Membrane bound O-acyltransferase domain containing 7 (MBOAT7) in Chlorocebus sabaeus [A0A0D9S5J9]

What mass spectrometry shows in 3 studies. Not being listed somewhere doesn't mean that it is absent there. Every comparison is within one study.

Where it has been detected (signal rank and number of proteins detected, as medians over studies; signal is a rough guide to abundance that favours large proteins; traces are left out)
  COS-7 cells	no. 820 of 7900 (1 study)
  Vero E6 cells (Chlorocebus sabaeus with Severe acute respiratory syndrome coronavirus 2)	no. 2700 of 4300 (2 studies, 2600 to 2800)
  Vero E6 cells	no. 2700 of 4000 (1 study)